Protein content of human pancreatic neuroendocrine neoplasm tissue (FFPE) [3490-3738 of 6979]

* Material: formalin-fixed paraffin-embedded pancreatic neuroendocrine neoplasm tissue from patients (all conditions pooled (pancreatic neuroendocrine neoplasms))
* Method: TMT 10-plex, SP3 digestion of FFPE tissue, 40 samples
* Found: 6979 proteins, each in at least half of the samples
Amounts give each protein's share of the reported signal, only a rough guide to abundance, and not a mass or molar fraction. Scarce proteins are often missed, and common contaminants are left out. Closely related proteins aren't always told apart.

| Symbol | Accession | Protein name | Share (ppm) |
| --- | --- | --- | --- |
| FLAD1 | Q8NFF5 | FAD synthase | 39 |
| AKT2 | P31751 | RAC-beta serine/threonine-protein kinase | 39 |
| WDR3 | Q9UNX4 | WD repeat-containing protein 3 | 39 |
| COL5A3 | P25940 | Collagen alpha-3(V) chain | 39 |
| TOR1A | O14656 | Torsin-1A | 39 |
| ACP6 | Q9NPH0 | Lysophosphatidic acid phosphatase type 6 | 39 |
| MRPL57 | Q9BQC6 | Large ribosomal subunit protein mL63 | 39 |
| SRPK1 | Q96SB4 | SRSF protein kinase 1 | 39 |
| ENY2 | Q9NPA8 | Transcription and mRNA export factor ENY2 | 39 |
| GRAMD4 | Q6IC98 | GRAM domain-containing protein 4 | 39 |
| CENPV | Q7Z7K6 | Centromere protein V | 39 |
| GNAI3 | P08754 | Guanine nucleotide-binding protein G(i) subunit alpha-3 | 39 |
| CD151 | P48509 | CD151 antigen | 39 |
| ARG1 | P05089 | Arginase-1 | 39 |
| PCBD2 | Q9H0N5 | Pterin-4-alpha-carbinolamine dehydratase 2 | 39 |
| ATG7 | O95352 | Ubiquitin-like modifier-activating enzyme ATG7 | 39 |
| SNAPIN | O95295 | SNARE-associated protein Snapin | 39 |
| AQP1 | P29972 | Aquaporin-1 | 39 |
| ANKS1A | Q92625 | Ankyrin repeat and SAM domain-containing protein 1A | 39 |
| CDC42BPA | Q5VT25 | Serine/threonine-protein kinase MRCK alpha | 39 |
| C7orf25 | Q9BPX7 | UPF0415 protein C7orf25 | 39 |
| ARIH1 | Q9Y4X5 | E3 ubiquitin-protein ligase ARIH1 | 39 |
| ZNF512B | Q96KM6 | Zinc finger protein 512B | 39 |
| SLC12A9 | Q9BXP2 | Solute carrier family 12 member 9 | 39 |
| VKORC1 | Q9BQB6 | Vitamin K epoxide reductase complex subunit 1 | 39 |
| ARHGEF11 | O15085 | Rho guanine nucleotide exchange factor 11 | 39 |
| ANKS4B | Q8N8V4 | Ankyrin repeat and SAM domain-containing protein 4B | 39 |
| LY6H | O94772 | Lymphocyte antigen 6H | 39 |
| PHAX | Q9H814 | Phosphorylated adapter RNA export protein | 39 |
| CLCN7 | P51798 | H(+)/Cl(-) exchange transporter 7 | 38 |
| PBLD | P30039 | Phenazine biosynthesis-like domain-containing protein | 38 |
| GOLGA1 | Q92805 | Golgin subfamily A member 1 | 38 |
| CHAMP1 | Q96JM3 | Chromosome alignment-maintaining phosphoprotein 1 | 38 |
| SLC16A3 | O15427 | Monocarboxylate transporter 4 | 38 |
| IGF2BP1 | Q9NZI8 | Insulin-like growth factor 2 mRNA-binding protein 1 | 38 |
| BBS2 | Q9BXC9 | BBSome complex member BBS2 | 38 |
| TRIP6 | Q15654 | Thyroid receptor-interacting protein 6 | 38 |
| INTS3 | Q68E01 | Integrator complex subunit 3 | 38 |
| COIL | P38432 | Coilin | 38 |
| RALGAPA2 | Q2PPJ7 | Ral GTPase-activating protein subunit alpha-2 | 38 |
| DNAJC1 | Q96KC8 | DnaJ homolog subfamily C member 1 | 38 |
| ISOC2 | Q96AB3 | Isochorismatase domain-containing protein 2 | 38 |
| MIF | P14174 | Macrophage migration inhibitory factor | 38 |
| Q6ZSR9 | Q6ZSR9 | Uncharacterized protein FLJ45252 | 38 |
| ERICH5 | Q6P6B1 | Glutamate-rich protein 5 | 38 |
| TRMT1L | Q7Z2T5 | tRNA (guanine(27)-N(2))-dimethyltransferase | 38 |
| SFN | P31947 | 14-3-3 protein sigma | 38 |
| POLR2I | P36954 | DNA-directed RNA polymerase II subunit RPB9 | 38 |
| C1QC | P02747 | Complement C1q subcomponent subunit C | 38 |
| MIX23 | Q4VC31 | Protein MIX23 | 38 |
| SIRT2 | Q8IXJ6 | NAD-dependent protein deacetylase sirtuin-2 | 38 |
| PTPRC | P08575 | Receptor-type tyrosine-protein phosphatase C | 38 |
| GTF2A2 | P52657 | Transcription initiation factor IIA subunit 2 | 38 |
| CFL2 | Q9Y281 | Cofilin-2 | 38 |
| LSM3 | P62310 | U6 snRNA-associated Sm-like protein LSm3 | 38 |
| PTBP2 | Q9UKA9 | Polypyrimidine tract-binding protein 2 | 38 |
| PTBP3 | O95758 | Polypyrimidine tract-binding protein 3 | 38 |
| IGKV1-5 | P01602 | Immunoglobulin kappa variable 1-5 | 38 |
| MECR | Q9BV79 | Enoyl-[acyl-carrier-protein] reductase, mitochondrial | 38 |
| AKT1 | P31749 | RAC-alpha serine/threonine-protein kinase | 38 |
| SCYL2 | Q6P3W7 | SCY1-like protein 2 | 38 |
| SLAIN2 | Q9P270 | SLAIN motif-containing protein 2 | 38 |
| NELFE | P18615 | Negative elongation factor E | 38 |
| WDR91 | A4D1P6 | WD repeat-containing protein 91 | 38 |
| FHL1 | Q13642 | Four and a half LIM domains protein 1 | 38 |
| CTR9 | Q6PD62 | RNA polymerase-associated protein CTR9 homolog | 38 |
| ABCC1 | P33527 | Multidrug resistance-associated protein 1 | 38 |
| EGFL7 | Q9UHF1 | Epidermal growth factor-like protein 7 | 38 |
| IGLC7 | A0M8Q6 | Immunoglobulin lambda constant 7 | 37 |
| COMP | P49747 | Cartilage oligomeric matrix protein | 37 |
| AGFG2 | O95081 | Arf-GAP domain and FG repeat-containing protein 2 | 37 |
| STX16 | O14662 | Syntaxin-16 | 37 |
| P4HTM | Q9NXG6 | Transmembrane prolyl 4-hydroxylase | 37 |
| TIMM13 | Q9Y5L4 | Mitochondrial import inner membrane translocase subunit Tim13 | 37 |
| CERS2 | Q96G23 | Ceramide synthase 2 | 37 |
| TRIO | O75962 | Triple functional domain protein | 37 |
| VPS41 | P49754 | Vacuolar protein sorting-associated protein 41 homolog | 37 |
| NT5DC3 | Q86UY8 | 5'-nucleotidase domain-containing protein 3 | 37 |
| XPNPEP3 | Q9NQH7 | Xaa-Pro aminopeptidase 3 | 37 |
| PIN1 | Q13526 | Peptidyl-prolyl cis-trans isomerase NIMA-interacting 1 | 37 |
| VPS8 | Q8N3P4 | Vacuolar protein sorting-associated protein 8 homolog | 37 |
| ALG2 | Q9H553 | Alpha-1,3/1,6-mannosyltransferase ALG2 | 37 |
| MUC5AC | P98088 | Mucin-5AC | 37 |
| KHDRBS3 | O75525 | KH domain-containing, RNA-binding, signal transduction-associated protein 3 | 37 |
| TRIP4 | Q15650 | Activating signal cointegrator 1 | 37 |
| TTC19 | Q6DKK2 | Tetratricopeptide repeat protein 19, mitochondrial | 37 |
| TRMT1 | Q9NXH9 | tRNA (guanine(26)-N(2))-dimethyltransferase | 37 |
| PPIP5K2 | O43314 | Inositol hexakisphosphate and diphosphoinositol-pentakisphosphate kinase 2 | 37 |
| UBE2D1 | P51668 | Ubiquitin-conjugating enzyme E2 D1 | 37 |
| ARHGAP4 | P98171 | Rho GTPase-activating protein 4 | 37 |
| MCMBP | Q9BTE3 | Mini-chromosome maintenance complex-binding protein | 37 |
| CCDC127 | Q96BQ5 | Coiled-coil domain-containing protein 127 | 37 |
| B3GAT3 | O94766 | Galactosylgalactosylxylosylprotein 3-beta-glucuronosyltransferase 3 | 37 |
| MRPS34 | P82930 | Small ribosomal subunit protein mS34 | 37 |
| BRIX1 | Q8TDN6 | Ribosome biogenesis protein BRX1 homolog | 37 |
| TXLNG | Q9NUQ3 | Gamma-taxilin | 37 |
| DDX50 | Q9BQ39 | ATP-dependent RNA helicase DDX50 | 37 |
| MFF | Q9GZY8 | Mitochondrial fission factor | 37 |
| SFT2D3 | Q587I9 | Vesicle transport protein SFT2C | 37 |
| NF1 | P21359 | Neurofibromin | 37 |
| ARHGAP12 | Q8IWW6 | Rho GTPase-activating protein 12 | 37 |
| NAA35 | Q5VZE5 | N-alpha-acetyltransferase 35, NatC auxiliary subunit | 37 |
| TMCO1 | Q9UM00 | Calcium load-activated calcium channel | 37 |
| MRRF | Q96E11 | Ribosome-recycling factor, mitochondrial | 37 |
| RAP1A | P62834 | Ras-related protein Rap-1A | 37 |
| THTPA | Q9BU02 | Thiamine-triphosphatase | 37 |
| ACAA1 | P09110 | 3-ketoacyl-CoA thiolase, peroxisomal | 37 |
| WDR36 | Q8NI36 | WD repeat-containing protein 36 | 37 |
| PTPN2 | P17706 | Tyrosine-protein phosphatase non-receptor type 2 | 37 |
| MINDY1 | Q8N5J2 | Ubiquitin carboxyl-terminal hydrolase MINDY-1 | 36 |
| LDB3 | O75112 | LIM domain-binding protein 3 | 36 |
| C1QTNF5 | Q9BXJ0 | Complement C1q tumor necrosis factor-related protein 5 | 36 |
| WDR26 | Q9H7D7 | WD repeat-containing protein 26 | 36 |
| ITPK1 | Q13572 | Inositol-tetrakisphosphate 1-kinase | 36 |
| BCR | P11274 | Breakpoint cluster region protein | 36 |
| CD34 | P28906 | Hematopoietic progenitor cell antigen CD34 | 36 |
| NEBL | O76041 | Nebulette | 36 |
| RNASET2 | O00584 | Ribonuclease T2 | 36 |
| ARK2N | Q96B23 | Protein ARK2N | 36 |
| LYSMD2 | Q8IV50 | LysM and putative peptidoglycan-binding domain-containing protein 2 | 36 |
| RASA4 | O43374 | Ras GTPase-activating protein 4 | 36 |
| TBC1D10B | Q4KMP7 | TBC1 domain family member 10B | 36 |
| ABCB10 | Q9NRK6 | ATP-binding cassette sub-family B member 10, mitochondrial | 36 |
| DNMT1 | P26358 | DNA (cytosine-5)-methyltransferase 1 | 36 |
| PEF1 | Q9UBV8 | Peflin | 36 |
| PLCB3 | Q01970 | 1-phosphatidylinositol 4,5-bisphosphate phosphodiesterase beta-3 | 36 |
| SIL1 | Q9H173 | Nucleotide exchange factor SIL1 | 36 |
| RAB25 | P57735 | Ras-related protein Rab-25 | 36 |
| PROS1 | P07225 | Vitamin K-dependent protein S | 36 |
| PSMB9 | P28065 | Proteasome subunit beta type-9 | 36 |
| RBMXL1 | Q96E39 | RNA binding motif protein, X-linked-like-1 | 36 |
| TARS3 | A2RTX5 | Threonine--tRNA ligase 2, cytoplasmic | 36 |
| POGLUT3 | Q7Z4H8 | Protein O-glucosyltransferase 3 | 36 |
| SZRD1 | Q7Z422 | SUZ RNA-binding domain-containing | 36 |
| NIFK | Q9BYG3 | MKI67 FHA domain-interacting nucleolar phosphoprotein | 36 |
| CLNS1A | P54105 | Methylosome subunit pICln | 36 |
| S100A9 | P06702 | Protein S100-A9 | 36 |
| UBE2L6 | O14933 | Ubiquitin/ISG15-conjugating enzyme E2 L6 | 36 |
| SOAT1 | P35610 | Sterol O-acyltransferase 1 | 36 |
| SDK1 | Q7Z5N4 | Protein sidekick-1 | 36 |
| EXOSC6 | Q5RKV6 | Exosome complex component MTR3 | 36 |
| WDFY1 | Q8IWB7 | WD repeat and FYVE domain-containing protein 1 | 36 |
| BTF3L4 | Q96K17 | Transcription factor BTF3 homolog 4 | 36 |
| MTRES1 | Q9P0P8 | Mitochondrial transcription rescue factor 1 | 36 |
| MRPL58 | Q14197 | Large ribosomal subunit protein mL62 | 36 |
| DMAP1 | Q9NPF5 | DNA methyltransferase 1-associated protein 1 | 36 |
| PNKP | Q96T60 | Bifunctional polynucleotide phosphatase/kinase | 36 |
| SLC25A20 | O43772 | Mitochondrial carnitine/acylcarnitine carrier protein | 36 |
| IDI1 | Q13907 | Isopentenyl-diphosphate Delta-isomerase 1 | 36 |
| STXBP3 | O00186 | Syntaxin-binding protein 3 | 36 |
| UPF2 | Q9HAU5 | Regulator of nonsense transcripts 2 | 35 |
| QPCT | Q16769 | Glutaminyl-peptide cyclotransferase | 35 |
| MRPL41 | Q8IXM3 | Large ribosomal subunit protein mL41 | 35 |
| AP1S2 | P56377 | AP-1 complex subunit sigma-2 | 35 |
| RBMS1 | P29558 | RNA-binding motif, single-stranded-interacting protein 1 | 35 |
| ADAMTSL2 | Q86TH1 | ADAMTS-like protein 2 | 35 |
| PLEKHG3 | A1L390 | Pleckstrin homology domain-containing family G member 3 | 35 |
| KIF13A | Q9H1H9 | Kinesin-like protein KIF13A | 35 |
| MTHFD2 | P13995 | Bifunctional methylenetetrahydrofolate dehydrogenase/cyclohydrolase, mitochondrial | 35 |
| ABCB8 | Q9NUT2 | Mitochondrial potassium channel ATP-binding subunit | 35 |
| LYPLAL1 | Q5VWZ2 | Lysophospholipase-like protein 1 | 35 |
| DR1 | Q01658 | Protein Dr1 | 35 |
| DHCR7 | Q9UBM7 | 7-dehydrocholesterol reductase | 35 |
| TDRKH | Q9Y2W6 | Tudor and KH domain-containing protein | 35 |
| CSNK1A1 | P48729 | Casein kinase I isoform alpha | 35 |
| PPP1R10 | Q96QC0 | Serine/threonine-protein phosphatase 1 regulatory subunit 10 | 35 |
| HECTD4 | Q9Y4D8 | Probable E3 ubiquitin-protein ligase HECTD4 | 35 |
| PDZD8 | Q8NEN9 | PDZ domain-containing protein 8 | 35 |
| F5 | P12259 | Coagulation factor V | 35 |
| PPP6R1 | Q9UPN7 | Serine/threonine-protein phosphatase 6 regulatory subunit 1 | 35 |
| BRD7 | Q9NPI1 | Bromodomain-containing protein 7 | 35 |
| STAB1 | Q9NY15 | Stabilin-1 | 35 |
| TIMP1 | P01033 | Metalloproteinase inhibitor 1 | 35 |
| NUDT3 | O95989 | Diphosphoinositol polyphosphate phosphohydrolase 1 | 35 |
| DCAF11 | Q8TEB1 | DDB1- and CUL4-associated factor 11 | 35 |
| LSM2 | Q9Y333 | U6 snRNA-associated Sm-like protein LSm2 | 35 |
| MTARC2 | Q969Z3 | Mitochondrial amidoxime reducing component 2 | 35 |
| POLR2H | P52434 | DNA-directed RNA polymerases I, II, and III subunit RPABC3 | 35 |
| SLC25A10 | Q9UBX3 | Mitochondrial dicarboxylate carrier | 35 |
| NUDCD1 | Q96RS6 | NudC domain-containing protein 1 | 35 |
| DPH2 | Q9BQC3 | 2-(3-amino-3-carboxypropyl)histidine synthase subunit 2 | 35 |
| MCEE | Q96PE7 | Methylmalonyl-CoA epimerase, mitochondrial | 35 |
| LNPEP | Q9UIQ6 | Leucyl-cystinyl aminopeptidase | 35 |
| SIRT5 | Q9NXA8 | NAD-dependent protein deacylase sirtuin-5, mitochondrial | 35 |
| CNOT9 | Q92600 | CCR4-NOT transcription complex subunit 9 | 35 |
| SSC5D | A1L4H1 | Soluble scavenger receptor cysteine-rich domain-containing protein SSC5D | 35 |
| DCAF7 | P61962 | DDB1- and CUL4-associated factor 7 | 35 |
| MRPS6 | P82932 | Small ribosomal subunit protein bS6m | 35 |
| TJAP1 | Q5JTD0 | Tight junction-associated protein 1 | 35 |
| FHIT | P49789 | Bis(5'-adenosyl)-triphosphatase | 35 |
| DNAJC2 | Q99543 | DnaJ homolog subfamily C member 2 | 35 |
| IMPACT | Q9P2X3 | Protein IMPACT | 35 |
| USE1 | Q9NZ43 | Vesicle transport protein USE1 | 34 |
| ZMYM4 | Q5VZL5 | Zinc finger MYM-type protein 4 | 34 |
| JPT1 | Q9UK76 | Jupiter microtubule associated homolog 1 | 34 |
| MMRN1 | Q13201 | Multimerin-1 | 34 |
| THOC7 | Q6I9Y2 | THO complex subunit 7 | 34 |
| MT2A | P02795 | Metallothionein-2 | 34 |
| PBRM1 | Q86U86 | Protein polybromo-1 | 34 |
| IGF2BP2 | Q9Y6M1 | Insulin-like growth factor 2 mRNA-binding protein 2 | 34 |
| NDUFAF3 | Q9BU61 | NADH dehydrogenase [ubiquinone] 1 alpha subcomplex assembly factor 3 | 34 |
| BDH1 | Q02338 | D-beta-hydroxybutyrate dehydrogenase, mitochondrial | 34 |
| MRTFB | Q9ULH7 | Myocardin-related transcription factor B | 34 |
| ARID1B | Q8NFD5 | AT-rich interactive domain-containing protein 1B | 34 |
| THBS3 | P49746 | Thrombospondin-3 | 34 |
| INTS1 | Q8N201 | Integrator complex subunit 1 | 34 |
| RAB39B | Q96DA2 | Ras-related protein Rab-39B | 34 |
| EXOSC4 | Q9NPD3 | Exosome complex component RRP41 | 34 |
| MCF2L | O15068 | Guanine nucleotide exchange factor DBS | 34 |
| TCAF1 | Q9Y4C2 | TRPM8 channel-associated factor 1 | 34 |
| CCZ1B | P86790 | Vacuolar fusion protein CCZ1 homolog B | 34 |
| ARAP1 | Q96P48 | Arf-GAP with Rho-GAP domain, ANK repeat and PH domain-containing protein 1 | 34 |
| NOC3L | Q8WTT2 | Nucleolar complex protein 3 homolog | 34 |
| DNAJC12 | Q9UKB3 | DnaJ homolog subfamily C member 12 | 34 |
| NDUFS5 | O43920 | NADH dehydrogenase [ubiquinone] iron-sulfur protein 5 | 34 |
| GOLT1B | Q9Y3E0 | Vesicle transport protein GOT1B | 34 |
| PPP1R9A | Q9ULJ8 | Neurabin-1 | 34 |
| PDCD10 | Q9BUL8 | Programmed cell death protein 10 | 34 |
| ALG9 | Q9H6U8 | Alpha-1,2-mannosyltransferase ALG9 | 34 |
| KRI1 | Q8N9T8 | Protein KRI1 homolog | 34 |
| TMEM163 | Q8TC26 | Transmembrane protein 163 | 34 |
| LSAMP | Q13449 | Limbic system-associated membrane protein | 34 |
| CTDP1 | Q9Y5B0 | RNA polymerase II subunit A C-terminal domain phosphatase | 34 |
| DNAAF5 | Q86Y56 | Dynein axonemal assembly factor 5 | 34 |
| NAA30 | Q147X3 | N-alpha-acetyltransferase 30 | 34 |
| FAM107B | Q9H098 | Protein FAM107B | 34 |
| MX1 | P20591 | Interferon-induced GTP-binding protein Mx1 | 34 |
| PARP4 | Q9UKK3 | Protein mono-ADP-ribosyltransferase PARP4 | 34 |
| SPINT1 | O43278 | Kunitz-type protease inhibitor 1 | 33 |
| SLC44A1 | Q8WWI5 | Choline transporter-like protein 1 | 33 |
| TIMM9 | Q9Y5J7 | Mitochondrial import inner membrane translocase subunit Tim9 | 33 |
| MMS19 | Q96T76 | MMS19 nucleotide excision repair protein homolog | 33 |
| RSRC2 | Q7L4I2 | Arginine/serine-rich coiled-coil protein 2 | 33 |
| GGPS1 | O95749 | Geranylgeranyl pyrophosphate synthase | 33 |
| SDAD1 | Q9NVU7 | Protein SDA1 homolog | 33 |
| CASP3 | P42574 | Caspase-3 | 33 |
| SYNGR1 | O43759 | Synaptogyrin-1 | 33 |
| MLX | Q9UH92 | Max-like protein X | 33 |
| SARAF | Q96BY9 | Store-operated calcium entry-associated regulatory factor | 33 |
| ARB2A | Q8WUF8 | Cotranscriptional regulator ARB2A | 33 |
| C8G | P07360 | Complement component C8 gamma chain | 33 |
| MRPS23 | Q9Y3D9 | Small ribosomal subunit protein mS23 | 33 |
| ATXN3 | P54252 | Ataxin-3 | 33 |
| METAP1 | P53582 | Methionine aminopeptidase 1 | 33 |
| LTBP3 | Q9NS15 | Latent-transforming growth factor beta-binding protein 3 | 33 |
| CD248 | Q9HCU0 | Endosialin | 33 |
| LRRC40 | Q9H9A6 | Leucine-rich repeat-containing protein 40 | 33 |
| DAB2 | P98082 | Disabled homolog 2 | 33 |
| RHOT1 | Q8IXI2 | Mitochondrial Rho GTPase 1 | 33 |